# Sus scrofa ACLY, ATP-citrate synthase [F1S0N2]

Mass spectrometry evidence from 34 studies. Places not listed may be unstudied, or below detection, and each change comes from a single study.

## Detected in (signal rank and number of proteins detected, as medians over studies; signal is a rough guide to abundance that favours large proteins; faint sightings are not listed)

- IPEC-J2 cells	no. 59 of 2000 (1 study)
- IPEC-J2 cells (Sus scrofa with Salmonella enterica)	no. 73 of 2100 (1 study)
- breast	no. 78 of 2200 (1 study)
- anterior pituitary cells	no. 160 of 6400 (1 study)
- endometrium	no. 190 of 5100 (1 study)
- peripheral blood mononuclear cells	no. 190 of 2800 (1 study)
- stomach fundus	no. 200 of 2400 (1 study)
- pancreas	no. 400 of 6500 (2 studies, 390 to 400)
- pituitary gland	no. 400 of 6400 (1 study)
- granulosa cells	no. 300 of 3100 (1 study)
- pancreatic ductal organoids	no. 500 of 8300 (1 study)
- caudate nucleus	no. 400 of 5100 (1 study)
- small intestine submucosa	no. 200 of 1300 (1 study)
- cerebral cortex	no. 410 of 4600 (1 study)
- lung lower lobe	no. 370 of 3200 (1 study)
- lung upper lobe	no. 370 of 2900 (1 study)
- sperm	no. 310 of 1500 (2 studies, 110 to 510)
- lung	no. 530 of 4200 (2 studies, 400 to 650)
- lung	no. 440 of 2800 (2 studies, 160 to 730)
- airway leukocytes	no. 420 of 2400 (1 study)
- distal colon	no. 500 of 3200 (1 study)
- stomach pylorus	no. 510 of 3000 (1 study)
- artery	no. 490 of 2100 (1 study)
- kidney	no. 640 of 3300 (1 study)
- ileum	no. 640 of 3300 (1 study)
- vocal fold	no. 460 of 1600 (1 study)
- proximal colon	no. 710 of 3500 (1 study)
- cecum	no. 750 of 3500 (1 study)
- jejunum	no. 860 of 3500 (1 study)
- articular cartilage	no. 340 of 520 (1 study)
- right atrium	no. 1100 of 5200 (1 study)
- sperm	no. 650 of 1700 (1 study)
- duodenum	no. 990 of 3500 (1 study)
- liver	no. 1400 of 5600 (1 study)
- longissimus dorsi muscle	no. 1700 of 5100 (1 study)
- left atrium	no. 1800 of 5200 (1 study)
- skeletal muscle	no. 1300 of 3000 (1 study)
- fermented sausage (Sus scrofa with Lactococcus lactis)	no. 1100 of 1900 (1 study)
- heart	no. 1200 of 2400 (1 study)
- right ventricle	no. 1900 of 5000 (1 study)
- left ventricle	no. 1900 of 5000 (1 study)
- oocytes	no. 1100 of 1700 (1 study)
- heart left ventricle	no. 2000 of 3500 (1 study)

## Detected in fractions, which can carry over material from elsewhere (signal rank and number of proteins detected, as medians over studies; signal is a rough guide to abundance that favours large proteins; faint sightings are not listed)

- breast, decellularized extracellular matrix	no. 110 of 1300 (1 study)
- artery, decellularized extracellular matrix	no. 420 of 2400 (1 study)
- seminal plasma, extracellular vesicles	no. 450 of 1800 (1 study)
- gastric parietal cells, tubulovesicles	no. 610 of 2400 (1 study)
- gastric parietal cells, stimulation-associated vesicles	no. 710 of 2400 (1 study)

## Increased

- 6 months vs 0 months old, large-body Lijiang pigs, in longissimus dorsi muscle of large-body Lijiang pigs: 2.8× (n=3)

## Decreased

- 360 days vs 60 days of age, in backfat of Ningxiang barrow pigs: 1.6× (n=3)